## Arabidopsis thaliana At1g60730 (Probable aldo-keto reductase 5)

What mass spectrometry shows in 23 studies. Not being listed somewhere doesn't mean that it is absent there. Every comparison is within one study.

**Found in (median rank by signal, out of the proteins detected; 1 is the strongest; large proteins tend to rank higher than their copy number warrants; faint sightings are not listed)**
- cell suspension culture — no. 530 of 4800 (1 study)
- root — no. 1400 of 7600 (3 studies, 1300 to 4500)
- dry seed — no. 990 of 2800 (1 study)
- seed — no. 1800 of 7800 (1 study)
- cultured cells — no. 1800 of 5100 (2 studies, 730 to 2800)
- shoot — no. 2200 of 5300 (2 studies, 1900 to 2400)
- seedling — no. 2300 of 5800 (5 studies, 720 to 3100)
- leaf epidermis — no. 2000 of 3700 (1 study)
- leaf epidermis (Arabidopsis thaliana with Fusarium graminearum) — no. 2200 of 3600 (1 study)
- whole plant — no. 4600 of 8300 (2 studies, 3300 to 5900)

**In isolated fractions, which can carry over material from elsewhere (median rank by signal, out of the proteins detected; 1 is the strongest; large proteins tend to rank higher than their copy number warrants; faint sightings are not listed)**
- seed, monosomes — no. 620 of 5900 (1 study)
- seed, polysomes — no. 1800 of 6400 (1 study)

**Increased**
- leaves of mature rosette of Arabidopsis thaliana; ciaf1-1 mutant vs wild type Col-0: 1.3x (n=2)
- roots of 14-day-old Arabidopsis thaliana seedlings grown on MS Gelzan plates; proUBQ10::sfGFP-MfnG (OMY-producing) vs wild type: 2.3x (n=3)
- seeds of Arabidopsis thaliana accession Cvi-0; imbibed (48 h) vs after-ripened seeds, monosomal fraction: 2.1x (n=3)
- seeds of Arabidopsis thaliana accession Cvi-0 vs seeds of Arabidopsis thaliana accession Col-0; Cvi-0 vs Col-0, imbibed seeds, monosomal fraction: 11x (n=3)
- seeds of Arabidopsis thaliana accession Cvi-0 vs seeds of Arabidopsis thaliana accession Col-0; Cvi-0 vs Col-0, imbibed seeds, polysomal fraction: 11x (n=3)
- seedlings of Arabidopsis thaliana Col-0; 150 mM NaCl for 2 days vs untreated, in Col-0: 3.7x (n=3)
- 12-day-old Arabidopsis thaliana seedlings; snap33-1 mutant vs wild type: 2.2x (n=3)
- whole Arabidopsis thaliana plants; var1-1 mutant vs wild type, under cold stress at 12 °C: 6x (n=3)
- Arabidopsis thaliana Col-0 plants; nitrogen starvation vs control with nitrogen: 5.1x (n=4)
- Arabidopsis thaliana plants; nitrogen starvation vs control with nitrogen, in atg7 knockout: 6.3x (n=4)
- Arabidopsis thaliana plants; nitrogen starvation vs control with nitrogen, in atg8 nine-gene mutant: 4.6x (n=4)

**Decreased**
- Arabidopsis thaliana suspension cell cultures; phosphate vs phosphate-starved: 2.8x (n=4)
- Arabidopsis thaliana suspension cell cultures; phosphite vs phosphate-starved: 1.8x (n=4)
- Arabidopsis thaliana suspension cell cultures; phosphate vs phosphite: 1.6x (n=4)
- roots of 11-day-old Arabidopsis thaliana seedlings; 10 mM KNO3 vs 1 mM KNO3, in anac mutant: 1.6x (n=3)
- seeds of Arabidopsis thaliana accession Col-0; imbibed (48 h) vs freshly harvested seeds, polysomal fraction: 3x (n=3)
- Arabidopsis thaliana Col-0 plants; carbon starvation vs control with carbon: 1.7x (n=4)
- Arabidopsis thaliana plants; carbon starvation vs control with carbon, in atg7 knockout: 1.8x (n=4)